Whole-cell metabolite changes from PGC-1α overexpression in Tug1-knockdown mouse podocytes

A mouse podocyte clone with stable CRISPR knockdown of the long noncoding RNA Tug1 was given a PiggyBac transgene expressing mouse PGC-1α. PGC-1α is a transcriptional coactivator that drives mitochondrial biogenesis and respiration. These rescued cells were compared with the parent knockdown clone after differentiation, using negative-mode LC-MS of whole-cell extracts.

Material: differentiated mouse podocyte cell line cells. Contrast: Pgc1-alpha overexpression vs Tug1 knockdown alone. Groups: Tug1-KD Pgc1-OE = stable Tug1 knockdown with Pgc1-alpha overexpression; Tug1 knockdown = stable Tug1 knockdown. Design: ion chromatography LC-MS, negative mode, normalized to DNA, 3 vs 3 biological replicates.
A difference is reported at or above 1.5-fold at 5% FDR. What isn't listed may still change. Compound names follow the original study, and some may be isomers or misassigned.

Of 123 compounds compared, 24 were higher and 15 lower in “Tug1-KD Pgc1-OE” than in “Tug1 knockdown”.

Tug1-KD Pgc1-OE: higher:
Compound	Factor
Sedoheptulose 1,7-bisphosphate	40×
Thiamine pyrophosphate	12×
6-Phosphogluconic acid	7.3×
Phosphoethanolamine	4.1×
dADP	3.8×
Xanthylic acid	3.6×
IMP	2.9×
Phosphoserine	2.9×
Uric acid	2.8×
Sedoheptulose 7-phosphate	2.6×
Fructose 6-phosphate	2.5×
Homocysteinesulfinic acid	2.4×
N-Acetylglutamic acid	2.4×
Ribose 5-phosphate	2.4×
5'-Phosphoribosyl-N-formylglycinamide	2.4×
N-Acetylleucine	2.2×
N-Acetylglucosamine 6-phosphate	2.1×
dTDP	2×
Pyridoxal 5'-phosphate	2×
N-Formylmethionine	1.9×
3-Hydroxy-3-methylglutaric acid	1.8×
2-Hydroxyadipic acid	1.7×
Carbamoylaspartic acid	1.7×
N-Acetylglucosamine 1-phosphate	1.6×

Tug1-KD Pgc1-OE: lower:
Compound	Factor
dUMP	6×
NADH	4.3×
UDP-glucose	2.7×
Uridine	2.5×
dCMP	2.4×
Phosphoric acid	2.4×
Pyrophosphate	2.4×
Inosine	1.9×
dCTP	1.8×
Orotidine	1.7×
UMP	1.7×
Fructose 1-phosphate	1.7×
Ribonic acid	1.6×
dCDP	1.6×
Mannose 1-phosphate	1.5×

Pentose phosphate pathway intermediates rise sharply, including sedoheptulose 1,7-bisphosphate, 6-phosphogluconate, sedoheptulose 7-phosphate and ribose 5-phosphate. Thiamine pyrophosphate, the cofactor of transketolase, rises alongside them. dUMP, uridine and other pyrimidine metabolites fall, as does NADH.